## At3g27570, AT3g27570/MMJ24_12, Arabidopsis thaliana

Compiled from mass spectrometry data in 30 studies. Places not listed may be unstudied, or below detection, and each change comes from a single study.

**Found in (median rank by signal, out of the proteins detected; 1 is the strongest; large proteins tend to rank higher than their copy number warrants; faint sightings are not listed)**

* mature pollen; rank 520 of 3700 (1 study)
* leaf trichomes; rank 460 of 940 (1 study)
* cultured cells; rank 1300 of 4700 (2 studies, 1100 to 1500)
* leaf; rank 1400 of 3000 (5 studies, 1000 to 2000)
* root; rank 2100 of 6600 (3 studies, 1700 to 3600)
* leaf epidermis (Arabidopsis thaliana with Fusarium graminearum); rank 1600 of 3600 (1 study)
* shoot; rank 2000 of 5000 (2 studies, 1500 to 2500)
* seedling; rank 2000 of 4300 (9 studies, middle half 1700 to 2500)
* seed; rank 2800 of 7800 (1 study)
* leaf epidermis; rank 2100 of 3700 (1 study)
* dry seed; rank 1800 of 2800 (1 study)
* whole plant; rank 2900 of 4800 (4 studies, 2400 to 4400)

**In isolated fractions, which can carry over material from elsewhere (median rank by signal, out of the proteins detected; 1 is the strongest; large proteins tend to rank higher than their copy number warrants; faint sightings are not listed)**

* root, plasma membrane; rank 310 of 4800 (1 study)

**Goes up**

* pNHP1 line vs wild type, in leaves of 28-day-old Arabidopsis thaliana plants: 1.6× (n=3)
* pNHP2 line vs wild type, in leaves of 28-day-old Arabidopsis thaliana plants: 2× (n=3)
* 150 mM NaCl for 2 days vs untreated, in Col-0, in seedlings of Arabidopsis thaliana Col-0: 1.6× (n=3)
* nitrogen starvation vs control with nitrogen, in atg5 knockout, in Arabidopsis thaliana plants: 2.8× (n=4)
* nitrogen starvation vs control with nitrogen, in atg7 knockout, in Arabidopsis thaliana plants: 1.5× (n=4)

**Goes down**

* Cvi-0 vs Col-0, imbibed seeds, polysomal fraction, in seeds of Arabidopsis thaliana accession Cvi-0 vs seeds of Arabidopsis thaliana accession Col-0: 2.1× (n=3)
* carbon starvation vs control with carbon, in atg7 knockout, in Arabidopsis thaliana plants: 2.2× (n=4)
* carbon starvation vs control with carbon, in atg8 nine-gene mutant, in Arabidopsis thaliana plants: 2.3× (n=4)